Negative-ion lipid profile of skeletal muscle from obese adults with low adipose fatty acid release

Skeletal muscle biopsies were taken from obese adults before a hyperinsulinemic-euglycemic clamp. The participants had been grouped by how fast their adipose tissue releases fatty acids into the blood, a measure of adipose insulin resistance. This page covers the group with a low release rate, the more insulin-sensitive group. Lipids were profiled by reversed-phase LC-MS in negative ion mode, which favours anionic phospholipids and free fatty acids.

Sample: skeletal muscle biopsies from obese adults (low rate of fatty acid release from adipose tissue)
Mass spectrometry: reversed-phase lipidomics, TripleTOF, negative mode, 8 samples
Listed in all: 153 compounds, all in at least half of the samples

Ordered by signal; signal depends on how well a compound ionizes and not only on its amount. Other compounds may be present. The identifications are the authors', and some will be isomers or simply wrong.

1. PC 34:2
2. PE P-36:2
3. PE P-34:2
4. PE P-36:3
5. PE P-38:5
6. PE 36:2
7. PC 36:3
8. PI 38:4
9. FA 18:1
10. PI 38:3
11. PE 38:5
12. PE P-38:6
13. PE P-40:5
14. PE 36:3
15. PS 36:2
16. PE 38:3
17. FA 20:0
18. FA 18:2
19. PC 32:2
20. CL 72:8
21. PG 34:1
22. PE P-40:6
23. PI 36:2
24. Arachidonic acid
25. CL 74:1
26. PS 40:5
27. CL 74:7
28. PC 32:1
29. PS 40:6
30. PG 36:2
31. PS 38:4
32. PS 36:1
33. PE 38:6
34. CL 72:7
35. PI 34:1
36. PE 38:2
37. PE P-34:3
38. PS 40:4
39. PE P-34:0
40. FA 22:0
41. PE 40:7
42. FA 24:0
43. PS 38:3
44. PE 39:4
45. PG 36:3
46. CL 82:13
47. PA 36:2
48. CL 78:5
49. CL 72:6
50. PG 34:2
51. PE P-32:0
52. FA 22:1
53. PS 36:3
54. PE 37:2
55. PC 31:0
56. PI 40:4
57. PC 35:1
58. CL 76:7
59. PG 36:0
60. PE P-42:5
61. PE P-35:1
62. PE P-42:6
63. PI 38:5
64. PE 40:8
65. PG 36:4
66. FA 20:1
67. PI 36:1
68. PE 40:3
69. PI 40:5
70. PE 34:3
71. PA 36:3
72. PC 40:7
73. PA 34:2
74. PE 42:4
75. PI 36:3
76. PC 36:0
77. CL 72:5
78. FA 20:2
79. PI 40:6
80. PC 42:10
81. CL 70:5
82. FA 24:1
83. PS 38:5
84. PE P-36:0
85. PE 36:5
86. PC 37:4
87. PE P-42:4
88. CL 72:9
89. PC 37:2
90. CerP 42:2
91. PI 34:2
92. PE 32:1
93. CL 74:8
94. CL 70:6
95. PS 40:7
96. CL 74:9
97. PE 40:2
98. PE 34:0
99. PG 35:1
100. CL 70:7
101. PC 38:1
102. PG 33:0
103. CL 78:3
104. PE 35:3
105. CL 70:1
106. LPE 18:1
107. PG 38:5
108. PC 37:3
109. PC 33:3
110. CerP 42:1
111. PS 34:2
112. PE 35:1
113. PE P-30:0
114. CL 66:1
115. PE 38:1
116. CerP 35:1
117. PG 32:0
118. PE 35:0
119. PC 28:0
120. FA 22:2
121. PE 42:2
122. PE 37:5
123. PC 37:6
124. PI 36:4
125. CerP 34:1
126. LPE 22:5
127. PE 34:4
128. PE 32:0
129. LPE 22:6
130. FA 24:2
131. PE 44:4
132. PE 35:4
133. FA 22:3
134. PE P-33:0
135. PE 33:2
136. PC 38:7
137. PC 37:5
138. PC 39:6
139. PE 30:0
140. PA 37:2
141. PE P-28:0
142. PC 30:2
143. PC 42:9
144. PA 35:1
145. PC 39:5
146. PC 39:3
147. PE 42:1
148. PA 38:6
149. PC 40:2
150. PS 40:8
151. PC 44:4
152. LPE 20:3
153. FA 24:3

Ether-linked PE (plasmalogen) species such as PE P-36:2, PE P-34:2 and PE P-38:5 rank high, as does PI 38:4, the stearoyl-arachidonoyl species common in cell membranes. Cardiolipins are detected, including CL 72:8, the tetralinoleoyl form typical of muscle mitochondria. Ionization efficiency differs between lipid classes, so ranks across classes do not reflect relative amounts.